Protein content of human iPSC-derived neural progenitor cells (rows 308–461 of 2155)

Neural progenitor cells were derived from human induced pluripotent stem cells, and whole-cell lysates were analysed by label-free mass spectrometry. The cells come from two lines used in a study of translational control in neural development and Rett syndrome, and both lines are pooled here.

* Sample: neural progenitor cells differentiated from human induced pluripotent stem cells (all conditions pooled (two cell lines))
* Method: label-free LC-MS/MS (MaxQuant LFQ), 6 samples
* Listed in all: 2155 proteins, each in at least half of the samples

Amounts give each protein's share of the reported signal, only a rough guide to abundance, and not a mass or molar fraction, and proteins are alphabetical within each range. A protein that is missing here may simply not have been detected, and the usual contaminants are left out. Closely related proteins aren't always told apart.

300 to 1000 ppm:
{"Gene": "ACTR1A", "Accession": "P61163", "Name": "Alpha-centractin"}
{"Gene": "ANP32B", "Accession": "Q92688", "Name": "Acidic leucine-rich nuclear phosphoprotein 32 family member B"}
{"Gene": "ANP32E", "Accession": "Q9BTT0", "Name": "Acidic leucine-rich nuclear phosphoprotein 32 family member E"}
{"Gene": "ANXA6", "Accession": "P08133", "Name": "Annexin A6"}
{"Gene": "APEX1", "Accession": "P27695", "Name": "DNA repair nuclease/redox regulator APEX1"}
{"Gene": "ARF1", "Accession": "P84077", "Name": "ADP-ribosylation factor 1"}
{"Gene": "ATIC", "Accession": "P31939", "Name": "Bifunctional purine biosynthesis protein ATIC"}
{"Gene": "ATP5PD", "Accession": "O75947", "Name": "ATP synthase peripheral stalk subunit d, mitochondrial"}
{"Gene": "CALD1", "Accession": "Q05682", "Name": "Caldesmon"}
{"Gene": "CAND1", "Accession": "Q86VP6", "Name": "Cullin-associated NEDD8-dissociated protein 1"}
{"Gene": "CAPZA1", "Accession": "P52907", "Name": "F-actin-capping protein subunit alpha-1"}
{"Gene": "CIRBP", "Accession": "Q14011", "Name": "Cold-inducible RNA-binding protein"}
{"Gene": "CLTA", "Accession": "P09496", "Name": "Clathrin light chain A"}
{"Gene": "CNDP2", "Accession": "Q96KP4", "Name": "Cytosolic non-specific dipeptidase"}
{"Gene": "CNN2", "Accession": "Q99439", "Name": "Calponin-2"}
{"Gene": "CPSF6", "Accession": "Q16630", "Name": "Cleavage and polyadenylation specificity factor subunit 6"}
{"Gene": "DCTN2", "Accession": "Q13561", "Name": "Dynactin subunit 2"}
{"Gene": "DDX1", "Accession": "Q92499", "Name": "ATP-dependent RNA helicase DDX1"}
{"Gene": "DHX15", "Accession": "O43143", "Name": "ATP-dependent RNA helicase DHX15"}
{"Gene": "DSP", "Accession": "P15924", "Name": "Desmoplakin"}
{"Gene": "DYNLRB1/DYNLRB2", "Accession": "Q9NP97", "Name": "Dynein light chain roadblock-type 1"}
{"Gene": "EIF3A", "Accession": "Q14152", "Name": "Eukaryotic translation initiation factor 3 subunit A"}
{"Gene": "ENO2", "Accession": "P09104", "Name": "Gamma-enolase"}
{"Gene": "ERP29", "Accession": "P30040", "Name": "Endoplasmic reticulum resident protein 29"}
{"Gene": "FDFT1", "Accession": "P37268", "Name": "Squalene synthase"}
{"Gene": "FDPS", "Accession": "P14324", "Name": "Farnesyl pyrophosphate synthase"}
{"Gene": "FKBP4", "Accession": "Q02790", "Name": "Peptidyl-prolyl cis-trans isomerase FKBP4"}
{"Gene": "G3BP1", "Accession": "Q13283", "Name": "Ras GTPase-activating protein-binding protein 1"}
{"Gene": "GOT2", "Accession": "P00505", "Name": "Aspartate aminotransferase, mitochondrial"}
{"Gene": "GPI", "Accession": "P06744", "Name": "Glucose-6-phosphate isomerase"}
{"Gene": "GTF2I", "Accession": "P78347", "Name": "General transcription factor II-I"}
{"Gene": "HMGB2", "Accession": "P26583", "Name": "High mobility group protein B2"}
{"Gene": "HNRNPUL2", "Accession": "Q1KMD3", "Name": "Heterogeneous nuclear ribonucleoprotein U-like protein 2"}
{"Gene": "HSD17B4", "Accession": "P51659", "Name": "Peroxisomal multifunctional enzyme type 2"}
{"Gene": "HSP90AB2P", "Accession": "Q58FF8", "Name": "Putative heat shock protein HSP 90-beta 2"}
{"Gene": "IGF2BP2", "Accession": "Q9Y6M1", "Name": "Insulin-like growth factor 2 mRNA-binding protein 2"}
{"Gene": "IGF2BP3", "Accession": "O00425", "Name": "Insulin-like growth factor 2 mRNA-binding protein 3"}
{"Gene": "JPT1", "Accession": "Q9UK76", "Name": "Jupiter microtubule associated homolog 1"}
{"Gene": "LASP1", "Accession": "Q14847", "Name": "LIM and SH3 domain protein 1"}
{"Gene": "LRPPRC", "Accession": "P42704", "Name": "Leucine-rich PPR motif-containing protein, mitochondrial"}
{"Gene": "MTHFD1", "Accession": "P11586", "Name": "C-1-tetrahydrofolate synthase, cytoplasmic"}
{"Gene": "NPEPPS", "Accession": "P55786", "Name": "Puromycin-sensitive aminopeptidase"}
{"Gene": "NUMA1", "Accession": "Q14980", "Name": "Nuclear mitotic apparatus protein 1"}
{"Gene": "PA2G4", "Accession": "Q9UQ80", "Name": "Proliferation-associated protein 2G4"}
{"Gene": "PCNA", "Accession": "P12004", "Name": "Proliferating cell nuclear antigen"}
{"Gene": "PGLS", "Accession": "O95336", "Name": "6-phosphogluconolactonase"}
{"Gene": "PLIN3", "Accession": "O60664", "Name": "Perilipin-3"}
{"Gene": "PPA1", "Accession": "Q15181", "Name": "Inorganic pyrophosphatase"}
{"Gene": "PPP1R12A", "Accession": "O14974", "Name": "Protein phosphatase 1 regulatory subunit 12A"}
{"Gene": "PRDX3", "Accession": "P30048", "Name": "Thioredoxin-dependent peroxide reductase, mitochondrial"}
{"Gene": "PSAT1", "Accession": "Q9Y617", "Name": "Phosphoserine aminotransferase"}
{"Gene": "PSMA6", "Accession": "P60900", "Name": "Proteasome subunit alpha type-6"}
{"Gene": "PSMA7", "Accession": "O14818", "Name": "Proteasome subunit alpha type-7"}
{"Gene": "PSMC2", "Accession": "P35998", "Name": "26S proteasome regulatory subunit 7"}
{"Gene": "PSMD2", "Accession": "Q13200", "Name": "26S proteasome non-ATPase regulatory subunit 2"}
{"Gene": "PSPC1", "Accession": "Q8WXF1", "Name": "Paraspeckle component 1"}
{"Gene": "PTGES3", "Accession": "Q15185", "Name": "Prostaglandin E synthase 3"}
{"Gene": "RAB1A", "Accession": "P62820", "Name": "Ras-related protein Rab-1A"}
{"Gene": "RAB7A", "Accession": "P51149", "Name": "Ras-related protein Rab-7a"}
{"Gene": "RALY", "Accession": "Q9UKM9", "Name": "RNA-binding protein Raly"}
{"Gene": "RBBP4", "Accession": "Q09028", "Name": "Histone-binding protein RBBP4"}
{"Gene": "RNH1", "Accession": "P13489", "Name": "Ribonuclease inhibitor"}
{"Gene": "RPL10A", "Accession": "P62906", "Name": "Large ribosomal subunit protein uL1"}
{"Gene": "RPL11", "Accession": "P62913", "Name": "Large ribosomal subunit protein uL5"}
{"Gene": "RPL23A", "Accession": "P62750", "Name": "Large ribosomal subunit protein uL23"}
{"Gene": "RPL30", "Accession": "P62888", "Name": "Large ribosomal subunit protein eL30"}
{"Gene": "RPL38", "Accession": "P63173", "Name": "Large ribosomal subunit protein eL38"}
{"Gene": "RPN2", "Accession": "P04844", "Name": "Dolichyl-diphosphooligosaccharide--protein glycosyltransferase subunit 2"}
{"Gene": "RPS10", "Accession": "F6U211", "Name": "Small ribosomal subunit protein eS10"}
{"Gene": "RPS15A", "Accession": "P62244", "Name": "Small ribosomal subunit protein uS8"}
{"Gene": "RPS17", "Accession": "P08708", "Name": "Small ribosomal subunit protein eS17"}
{"Gene": "RPS28", "Accession": "P62857", "Name": "Small ribosomal subunit protein eS28"}
{"Gene": "RTN4", "Accession": "Q9NQC3", "Name": "Reticulon-4"}
{"Gene": "RUVBL1", "Accession": "Q9Y265", "Name": "RuvB-like 1"}
{"Gene": "RUVBL2", "Accession": "Q9Y230", "Name": "RuvB-like 2"}
{"Gene": "SARNP", "Accession": "P82979", "Name": "SAP domain-containing ribonucleoprotein"}
{"Gene": "SEPTIN11", "Accession": "Q9NVA2", "Name": "Septin-11"}
{"Gene": "SEPTIN9", "Accession": "Q9UHD8", "Name": "Septin-9"}
{"Gene": "SERBP1", "Accession": "Q8NC51", "Name": "SERPINE1 mRNA-binding protein 1"}
{"Gene": "SF3B2", "Accession": "Q13435", "Name": "Splicing factor 3B subunit 2"}
{"Gene": "SFN", "Accession": "P31947", "Name": "14-3-3 protein sigma"}
{"Gene": "SNRNP70", "Accession": "P08621", "Name": "U1 small nuclear ribonucleoprotein 70 kDa"}
{"Gene": "SNRPB/SNRPN", "Accession": "P14678", "Name": "Small nuclear ribonucleoprotein-associated proteins B and B'"}
{"Gene": "SNRPD2", "Accession": "P62316", "Name": "Small nuclear ribonucleoprotein Sm D2"}
{"Gene": "SRP9", "Accession": "P49458", "Name": "Signal recognition particle 9 kDa protein"}
{"Gene": "SRSF6", "Accession": "Q13247", "Name": "Serine/arginine-rich splicing factor 6"}
{"Gene": "SSRP1", "Accession": "Q08945", "Name": "FACT complex subunit SSRP1"}
{"Gene": "SUB1", "Accession": "P53999", "Name": "Activated RNA polymerase II transcriptional coactivator p15"}
{"Gene": "SYNJ1", "Accession": "O43426", "Name": "Synaptojanin-1"}
{"Gene": "TALDO1", "Accession": "P37837", "Name": "Transaldolase"}
{"Gene": "TARDBP", "Accession": "Q13148", "Name": "TAR DNA-binding protein 43"}
{"Gene": "TBCB", "Accession": "Q99426", "Name": "Tubulin-folding cofactor B"}
{"Gene": "TXN", "Accession": "P10599", "Name": "Thioredoxin"}
{"Gene": "U2AF2", "Accession": "P26368", "Name": "Splicing factor U2AF 65 kDa subunit"}
{"Gene": "UBE2N", "Accession": "P61088", "Name": "Ubiquitin-conjugating enzyme E2 N"}
{"Gene": "UBXN1", "Accession": "Q04323", "Name": "UBX domain-containing protein 1"}
{"Gene": "YBX1", "Accession": "P67809", "Name": "Y-box-binding protein 1"}
{"Gene": "YWHAB", "Accession": "P31946", "Name": "14-3-3 protein beta/alpha"}

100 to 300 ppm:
{"Gene name": "ACOT7", "Protein id": "O00154", "Protein name": "Cytosolic acyl coenzyme A thioester hydrolase"}
{"Gene name": "ATP5F1C", "Protein id": "P36542", "Protein name": "ATP synthase F(1) complex subunit gamma, mitochondrial"}
{"Gene name": "BANF1", "Protein id": "O75531", "Protein name": "Barrier-to-autointegration factor"}
{"Gene name": "BCAT1", "Protein id": "P54687", "Protein name": "Branched-chain-amino-acid aminotransferase, cytosolic"}
{"Gene name": "CAPRIN1", "Protein id": "Q14444", "Protein name": "Caprin-1"}
{"Gene name": "CBX5", "Protein id": "P45973", "Protein name": "Chromobox protein homolog 5"}
{"Gene name": "CCAR2", "Protein id": "Q8N163", "Protein name": "Cell cycle and apoptosis regulator protein 2"}
{"Gene name": "CS", "Protein id": "O75390", "Protein name": "Citrate synthase, mitochondrial"}
{"Gene name": "CUTA", "Protein id": "O60888", "Protein name": "Protein CutA"}
{"Gene name": "DPY30", "Protein id": "Q9C005", "Protein name": "Protein dpy-30 homolog"}
{"Gene name": "DPYSL4", "Protein id": "O14531", "Protein name": "Dihydropyrimidinase-related protein 4"}
{"Gene name": "DSTN", "Protein id": "P60981", "Protein name": "Destrin"}
{"Gene name": "EIF3F", "Protein id": "O00303", "Protein name": "Eukaryotic translation initiation factor 3 subunit F"}
{"Gene name": "EIF4A3", "Protein id": "P38919", "Protein name": "Eukaryotic initiation factor 4A-III"}
{"Gene name": "EIF5", "Protein id": "P55010", "Protein name": "Eukaryotic translation initiation factor 5"}
{"Gene name": "ERH", "Protein id": "P84090", "Protein name": "Enhancer of rudimentary homolog"}
{"Gene name": "FXR1", "Protein id": "P51114", "Protein name": "RNA-binding protein FXR1"}
{"Gene name": "GART", "Protein id": "P22102", "Protein name": "Trifunctional purine biosynthetic protein adenosine-3"}
{"Gene name": "GNB2", "Protein id": "P62879", "Protein name": "Guanine nucleotide-binding protein G(I)/G(S)/G(T) subunit beta-2"}
{"Gene name": "HINT1", "Protein id": "P49773", "Protein name": "Adenosine 5'-monophosphoramidase HINT1"}
{"Gene name": "HMGB3", "Protein id": "O15347", "Protein name": "High mobility group protein B3"}
{"Gene name": "HNRNPF", "Protein id": "P52597", "Protein name": "Heterogeneous nuclear ribonucleoprotein F"}
{"Gene name": "KPNA2", "Protein id": "P52292", "Protein name": "Importin subunit alpha-1"}
{"Gene name": "MAT2A", "Protein id": "P31153", "Protein name": "S-adenosylmethionine synthase isoform type-2"}
{"Gene name": "OLA1", "Protein id": "Q9NTK5", "Protein name": "Obg-like ATPase 1"}
{"Gene name": "OTUB1", "Protein id": "Q96FW1", "Protein name": "Ubiquitin thioesterase OTUB1"}
{"Gene name": "PEA15", "Protein id": "Q15121", "Protein name": "Astrocytic phosphoprotein PEA-15"}
{"Gene name": "PFN2", "Protein id": "P35080", "Protein name": "Profilin-2"}
{"Gene name": "PLD3", "Protein id": "Q8IV08", "Protein name": "5'-3' exonuclease PLD3"}
{"Gene name": "PSMA5", "Protein id": "P28066", "Protein name": "Proteasome subunit alpha type-5"}
{"Gene name": "PSMC3", "Protein id": "P17980", "Protein name": "26S proteasome regulatory subunit 6A"}
{"Gene name": "PSMC6", "Protein id": "P62333", "Protein name": "26S proteasome regulatory subunit 10B"}
{"Gene name": "PSMD11", "Protein id": "O00231", "Protein name": "26S proteasome non-ATPase regulatory subunit 11"}
{"Gene name": "PYGB", "Protein id": "P11216", "Protein name": "Glycogen phosphorylase, brain form"}
{"Gene name": "QKI", "Protein id": "Q96PU8", "Protein name": "KH domain-containing RNA-binding protein QKI"}
{"Gene name": "RAB11B/RAB11A", "Protein id": "Q15907", "Protein name": "Ras-related protein Rab-11B"}
{"Gene name": "RDX", "Protein id": "P35241", "Protein name": "Radixin"}
{"Gene name": "RPL10", "Protein id": "P27635", "Protein name": "Large ribosomal subunit protein uL16"}
{"Gene name": "RPL13A", "Protein id": "P40429", "Protein name": "Large ribosomal subunit protein uL13"}
{"Gene name": "RPL14", "Protein id": "P50914", "Protein name": "Large ribosomal subunit protein eL14"}
{"Gene name": "RPL24", "Protein id": "P83731", "Protein name": "Large ribosomal subunit protein eL24"}
{"Gene name": "RPL35", "Protein id": "P42766", "Protein name": "Large ribosomal subunit protein uL29"}
{"Gene name": "RPL8", "Protein id": "P62917", "Protein name": "Large ribosomal subunit protein uL2"}
{"Gene name": "RPS24", "Protein id": "P62847", "Protein name": "Small ribosomal subunit protein eS24"}
{"Gene name": "RPS26/RPS26P11", "Protein id": "P62854", "Protein name": "Small ribosomal subunit protein eS26"}
{"Gene name": "RRM1", "Protein id": "P23921", "Protein name": "Ribonucleoside-diphosphate reductase large subunit"}
{"Gene name": "SF3A1", "Protein id": "Q15459", "Protein name": "Splicing factor 3A subunit 1"}
{"Gene name": "SHMT2", "Protein id": "P34897", "Protein name": "Serine hydroxymethyltransferase, mitochondrial"}
{"Gene name": "SLC25A3", "Protein id": "Q00325", "Protein name": "Solute carrier family 25 member 3"}
{"Gene name": "SNRNP200", "Protein id": "O75643", "Protein name": "U5 small nuclear ribonucleoprotein 200 kDa helicase"}
{"Gene name": "SRP14", "Protein id": "P37108", "Protein name": "Signal recognition particle 14 kDa protein"}
{"Gene name": "SRSF9", "Protein id": "Q13242", "Protein name": "Serine/arginine-rich splicing factor 9"}
{"Gene name": "STMN2", "Protein id": "Q93045", "Protein name": "Stathmin-2"}
{"Gene name": "TUBB8", "Protein id": "Q3ZCM7", "Protein name": "Tubulin beta-8 chain"}
{"Gene name": "TXNDC5", "Protein id": "Q8NBS9", "Protein name": "Thioredoxin domain-containing protein 5"}
{"Gene name": "USP5", "Protein id": "P45974", "Protein name": "Ubiquitin carboxyl-terminal hydrolase 5"}